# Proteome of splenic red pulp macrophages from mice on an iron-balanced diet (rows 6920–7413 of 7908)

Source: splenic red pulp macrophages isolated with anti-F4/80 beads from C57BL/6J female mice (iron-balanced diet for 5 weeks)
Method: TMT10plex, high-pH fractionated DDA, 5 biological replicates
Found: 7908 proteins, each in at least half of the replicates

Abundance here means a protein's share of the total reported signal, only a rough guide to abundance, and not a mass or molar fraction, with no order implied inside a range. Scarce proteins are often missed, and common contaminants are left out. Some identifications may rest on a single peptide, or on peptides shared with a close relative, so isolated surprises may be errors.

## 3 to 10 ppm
symbol	accession
2310061I04Rik	B8JJ66
A630033H20Rik	Q8BY68
AB124611	A0A0B4J1G2
Abcc5	Q9R1X5
Abhd17c	Q8VCV1
Adat1	Q9JHI2
Adcy6	F8VQ52
Adgrg3	Q8R0T6
Adgrl3	D3YTW7
Adnp2	Q8CHC8
Aggf1	Q7TN31
Ak6	Q8VCP8
Akap5	D3YVF0
Alas1	A0A0R4J0X2
Aldh1a2	Q62148
Alg6	A2BDY0
Alox12e	P55249
Als2cl	A0A0R4J1X4
Amd2	D3Z6H8
Ammecr1	Q9JHT5
Ankrd10	Q8BG46
Ankrd13d	Q6PD24
Ankrd29	D3YTU5
Aoc3	O70423
Apba1	B2RUJ5
Apba3	O88888
Arhgap31	A6X8Z5
Arhgap32	Q811P8
Arl15	Q8BGR6
Asah2	B9EHG7
Ascc2	Q91WR3
Asnsd1	Q8BFS9
Atg10	A0A0R4J029
Atg13	Q91YI1
Atg16l2	Q6KAU8
Atg4a-ps	A0A0G2JFS9
Atp8b2	D3YXQ5
Atrn	Q9WU60
AU019823	D3YU88
Aurka	P97477
B3galnt2	Q8BG28
B3galt6	Q91Z92
B3gat3	P58158
Bacc1	A2CF80
Bard1	O70445
Bche	Q03311
Bcl2l11	O54918
Bloc1s5	Q8R015
Bmpr2	O35607
Borcs8	D3Z373
Btg2	Q04211
C130050O18Rik	Q497Y9
C2cd2l	Q80X80
Cacul1	E9PV69
Cage1	Q5IR70
Camkk1	B1AUD3
Carhsp1	Q5M9P7
Casp9	Q8C3Q9
Ccdc91	Q9D8L5
Ccnb2	P30276
Ccnd3	P30282
Ccnl1	Q52KE7
Ccnl2	Q9JJA7
Ccnq	Q8QZR8
Ccny	Q8BGU5
Cd14	P10810
Cd200	O54901
Cd300a	Q6SJQ0
Cd300lb	A0A0R3P9D2
Cd79b	B1ARJ9
Cd83	O88324
Cdc14a	Q6GQT0
Cdc34	Q8CFI2
Cdc37l1	Q9CZP7
Cdh2	D3YYT0
Cdhr1	Q8VHP6
Cdk5rap1	Q8BTW8
Cela1	Q91X79
Cenpi	Q8K1K4
Cenpl	Q14A61
Cenpu	Q8C4M7
Cep164	D3YVU3
Cep41	H9KUZ8
Cep76	Q0VEJ0
Cfap36	Q8C6E0
Cgrrf1	Q8BMJ7
Chchd4	Q8VEA4
Chil4	Q91Z98
Chlsn	Q9CXL3
Chpt1	D3YU39
Chsy1	Q6ZQ11
Churc1	Q6DG52
Cir1	Q9DA19
Clec4a4	Q5YIR8
Clk1	P22518
Clk2	E9Q5Y1
Clu	Q06890
Cmss1	Q9CZT6
Cnn3	A0A0G2JDV8
Cnot4	A0A0R4J1K1
Cnpy3	Q9DAU1
Cntrob	Q8CB62
Col1a2	Q01149
Cox11	Q5SRC5
Cox18	G5E8U6
Cpeb2	A0A0H2UH22
Cps1	Q8C196
Crtap	Q9CYD3
Csf2rb2	P26954
Csnk1g2	Q8BVP5
Cst3	P21460
Ctrl	Q9ER05
Cul9	E9QP09
Cyp1b1	Q64429
D2hgdh	E9QN44
Dab2	A0A0R4J104
Dalrd3	Q6PJN8
Dapk1	Q80YE7
Dcaf10	A2AKB9
Dcaf15	Q6PFH3
Dcaf17	F6YAD1
Desi1	D6RDE8
Det1	Q9D0A0
Dnajb14	Q149L6
Dnajb2	Q9QYI5
Dnajc25	A2ALW5
Dnph1	Q80VJ3
Dync2i2	Q5U4F6
Dynlt3	P56387
Eapp	Q5BU09
Edem1	A0A0N4SV08
Eif1a	Q4FJR7
Elof1	P60003
Eml1	D3Z4J9
Entpd2	O55026
Ephx2	P34914
Eppk1	Q8R0W0
Ercc1	P07903
Erg28	Q9ERY9
Evi2a	P20934
Extl2	Q3TSR0
F2Z3Z2	F2Z3Z2
F8a1	Q00558
Fabp7	E9Q0H6
Fam102b	E9Q4R1
Fam111a	Q9D2L9
Fam114a1	Q9D281
Fam117b	Q3U3E2
Fam3a	I7HJS7
Fan1	Q69ZT1
Fbxl6	Q9QXW0
Fbxw17	Q8CFE8
Fcrla	E0CX78
Fgf1	P61148
Fkbp11	Q9D1M7
Fkbp1b	A9E3L2
Fkrp	Q8CG64
Flywch1	Q8CI03
Fnbp1l	E9PUI5
Folh1	O35409
Fzd1	O70421
Gab2	Q3ZB57
Galr3	O88853
Gata1	P17679
Gbp10	Q000W5
Gga3	A2A9W7
Ggact	E0CX39
Gid8	Q9D7M1
Gin1	Q8K259
Gins3	Q9CY94
Glt8d1	Q6NSU3
Gm14548	E9Q1Z6
Gm44511	A0A0N4SUQ6
Gm8251	F6VUT6
Gnb1l	D3YUW3
Gpam	Q61586
Gpt2	D6RFQ8
Grcc10	O35127
Grid2	Q61625
Gtpbp3	E9PWV7
H2az2	B2RVP5
H2bc26	Q8CGP0
Haus4	Q8BFT2
Haus7	Q8BKT8
Hikeshi	A0A140LJ25
Hmces	Q8R1M0
Hscb	A0A0R4J0T0
Ifitm1	Q9D103
Ighv1-55	A0A075B5W6
Ighv1-81	A0A075B5Y4
Ighv10-1	A0A0B4J1J6
Ighv2-2	A0A075B5P8
Ighv9-4	A0A075B5S9
Igkv15-103	A0A140T8P3
Igkv4-53	A0A075B677
Igkv8-19	A0A140T8M4
Igkv8-30	A0A140T8M3
Iglv3	A0A0B4J1K5
Il7r	P16872
Impact	O55091
Inhca	D3YY36
Inip	Q3TXT3
Ipmk	D3YWA2
Iqgap3	F8VQ29
Itih5	Q8BJD1
Jmy	A0A0R4J0V4
Kansl1	A2A5Y4
Katna1	E9PZI6
Kcnk13	Q3TYG8
Kctd2	Q4VBE7
Kdm4c	Q8VCD7
Kif2b	A2RSC8
Klhdc2	Q4G5Y1
Klhl18	A0A0G2JG13
Klhl24	Q8BRG6
Krcc1	Q99JT5
L3hypdh	Q9CXA2
Lfng	B2RRW2
Lgalsl	Q8VED9
Lhfpl2	D3Z698
Lnx2	Q91XL2
Lrp5	Q91VN0
Lrrc25	B9EHD0
Lrrc32	G3XA59
Lsm1	Q544C9
Lst1	B8JJ61
Ltbp1	B1B1E2
Luzp1	Q8R4U7
Ly6d	P35459
Ly6e	A0A087WNS9
Lyplal1	E9QLB2
Maf	P54843
Maf1	E0CYF5
Mafg	O54790
Mapk8ip3	E9Q6B6
Mapre3	D3Z6G3
Marcksl1	P28667
Marco	A2RT24
Mast4	A0A0A6YXG1
Mdfic	A0A087WPB2
Med10	Q9CXU0
Med13l	A0A0J9YUA8
Med22	A2ALA4
Med28	Q920D3
Mgat4a	Q812G0
Mgat5	Q059T5
Mgme1	Q9CXC3
Mgmt	P26187
Mgst3	Q9CPU4
Mlf2	Q3UNV7
Mllt10	A2AS70
Mlx	A2BFB0
Mob3b	Q8VE04
Mob3c	B1ASD4
Mpl	A2A9D4
Mreg	Q6NVG5
Mrgbp	Q9DAT2
Mrm2	Q9CPY0
Mrpl14	Q9D1I6
Mrpl17	Q9D8P4
Mrpl27	Q99N92
Mrpl42	Q9CPV3
Mrps14	D3Z2K2
Mrps18a	D3Z603
Mrps23	A7M7Q8
Mrps28	Q9CY16
Mrps6	P58064
Mrrf	Q9D6S7
Ms4a4a	A0A087WRT7
Msl3	Q9WVG9
Msrb1	Q9JLC3
Mterf3	Q8R3J4
Mtf1	Q07243
Mtfmt	Q9D799
Mtfr1l	D3YW54
Mup8	A2AKN8
Myh14	K3W4R2
Myo5c	E9Q1F5
Myo7a	A0A0R4J113
Naa40	Q8VE10
Nab1	E9PZ64
Napepld	Q8BH82
Nat8f4	E0CYM0
Nbea	Q9EPN1
Nectin2	P32507
Nfkbia	Q9Z1E3
Nhej1	Q3KNJ2
Nlrc5	C3VPR6
Nprl3	A7M7S2
Nr2c1	Q505F1
Nt5dc3	Q3UHB1
Nthl1	O35980
Nubp2	Q9R061
Nudt15	Q8BG93
Nufip1	Q9QXX8
Ociad1	A0A0J9YUB6
Oma1	Q9D8H7
Or52s19	A2RS33
Otud6b	A0A0A0MQF5
P3h1	A2A7Q5
Pafah1b2	Q61206
Paqr4	Q9JJE4
Patz1	Q5NBY9
Pbx1	D9J2V6
Pcgf5	Q3UK78
Pdia2	D3Z6P0
Pdlim4	P70271
Pdp2	Q504M2
Pdrg1	P59048
Pex16	Q91XC9
Pex26	Q8BGI5
Pex7	B7ZNK8
Pfkfb1	P70266
Pgap2	A0A0R4J1P4
Phactr2	A3KGD2
Phc3	B7ZNA5
Phf11b	B4XVQ1
Phf20	Q8BLG0
Phlpp2	J3QM82
Pi4k2b	Q8CBQ5
Pias2	F8WHS8
Pign	A0A087WQ32
Pigo	A2AG36
Pigp	B8JK67
Plg	P20918
Plpp6	Q9D4F2
Pltp	A2A5K2
Podxl	Q791G4
Polk	Q5Q9H7
Pom121	Q3U425
Ppp1r12c	F6XWD4
Praf2	Q9JIG8
Ptk7	Q8BKG3
Ptrhd1	D3Z4S3
Pycr1	Q3UTR5
Q5EBG8	Q5EBG8
Q8BN57	Q8BN57
Q9D9H8	Q9D9H8
R3hcc1	E9PUE1
Rab3a	P63011
Rab3ip	Q68EF0
Racgap1	Q9WVM1
Ralgps2	A0A087WQ61
Rap2a	Q80ZJ1
Rbp4	H7BWY6
Rbsn	Q80Y56
Rem1	O35929
Resf1	A0A087WP74
Rhag	Q9QUT0
Rhd	A0A0R4J0A2
Rlim	Q9WTV7
Rnasek	H3BLR9
Rnf11	Q9QYK7
Rnf145	Q5SWK7
Rnf7l	D3Z497
Rprd1a	Q8VDS4
Rpusd1	Q8VCZ8
Rsrp1	Q3UC65
Serpina1b	P22599
Serpina3g	Q5I2A0
Sesn2	P58043
Sgcd	A2ACH6
Sgip1	F7CPX0
Sgms1	Q8VCQ6
Sh2d1b2	M0QWP8
Shank3	Q4ACU6
Shroom4	Q1W617
Siah1a	P61092
Slbp	A0A0J9YV40
Slc22a6	Q8VC69
Slc25a26	A0A0N4SVB1
Slc25a42	Q8R0Y8
Slc25a44	Q3TMC4
Slc2a6	Q3UDF0
Slc31a1	Q8K211
Slc35a2	A0A140LHN4
Slc35d1	A2AKQ0
Slc37a1	Q8R070
Slc37a3	A0A0R4J133
Slc39a10	Q6P5F6
Slc39a6	Q8C145
Slc43a3	A2AVZ9
Slc45a3	Q8K0H7
Slc49a3	Q8CE47
Slc9a3	G3X939
Slco3a1	D3YXA8
Slpi	E9Q748
Smpd1	Q04519
Smyd4	Q8BTK5
Snapc3	Q9D2C9
Snapin	Q9Z266
Snx7	F8WI30
Spata2	Q8K004
Sphk1	Q8CI15
Spi1	P17433
Spice1	Q8C804
Spop	Q6ZWS8
Sppl2b	Q3TD49
Spred1	Q924S8
Spsb2	D3YX10
Sra1	G3X8R2
Srebf1	A0A0A0MQK3
Srxn1	A2AQU8
St14	P56677
St3gal2	D3Z3V2
Stfa1	P35175
Stk16	A0A087WQT0
Stk38l	Q7TSE6
Sumf1	E9Q0Z7
Taf1a	A0A0A6YXZ8
Taf9	A0A087WNM2
Tango6	Q8C3S2
Tasp1	Q8R1G1
Tatdn2	B7ZNL9
Tbc1d14	G3UVU5
Tbc1d20	Q0P648
Tceanc2	D3YXQ1
Tdg	D3Z417
Tdrp	D3YVM3
Tekt1	Q5NBU4
Tent2	Q91YI6
Tesk2	A2AGD9
Tgfbr1	E9Q418
Tifab	Q8JZM6
Timm13	P62075
Timm8a1	Q9WVA2
Tle4	F6ZBY9
Tmco4	Q91WU4
Tmem129	Q8K304
Tmem134	Q8R0J4
Tmem167	E0CY07
Tmem234	D6RDC0
Tmem263	Q9DAM7
Tmem35a	Q9D328
Tmem41a	Q9D8U2
Tmub2	G8JL73
Tnfaip1	O70479
Tnks	Q6PFX9
Tomm6	Q9CQN3
Trav13d-1	A0A075B606
Trbv13-3	A0A0B4J1H2
Trbv16	A0A0B4J1H3
Trim27	Q62158
Trim58	Q5NCC9
Trmt44	Q9D2Q2
Tsen2	A0A0N4SW98
Tsen54	Q8C2A2
Tspan4	Q4FJW7
Tspan9	A0A0J9YTS4
Tsr3	Q5HZH2
Tti2	Q8BGV4
Ttl	P38585
Ttpal	Q9D3D0
Tuba1c	P68373
Ube2j2	B0QZM2
Ubl3	Q9Z2M6
Ubl5	E0CY38
Ubqln4	Q99NB8
Ubtd1	Q91WB7
Ucp2	A0A140LHA5
Unkl	Q5FWH2
Ush2A	Q2QI47
Usp40	Q8BWR4
Usp45	Q8K387
Vma22	Q8VE99
Vmn1r83	Q8R287
Vnn1	Q9Z0K8
Wac	E9Q5D5
Wipf1	Q8K1I7
Wnk2	E0CYT1
Yif1b	A0A140LHN0
Yod1	Q8CB27
Zbtb21	E9Q3R9
Zbtb34	A2ATY4
Zbtb45	Q52KG4
Zcchc7	B1AX39
Zdhhc18	Q5Y5T2
Zdhhc21	Q9D270
Zdhhc4	Q9D6H5
Zfand2b	A0A087WPF5
Zfand6	Q9DCH6
Zfp157	Q6PCM4
Zfp36l2	P23949
Zfp455	Q7M6X9
Zfp954	Q7TNU5
Zmiz2	Q8CIE2
Znf24	Q91VN1
Znf511	Q6P0X2
Znf516	Q7TSH3
Znf518a	B2RRF6
Znf655	Q9CZP3
Znhit6	A0A0G2JG05
Zscan21	Q07231
Zup1	Q3T9Z9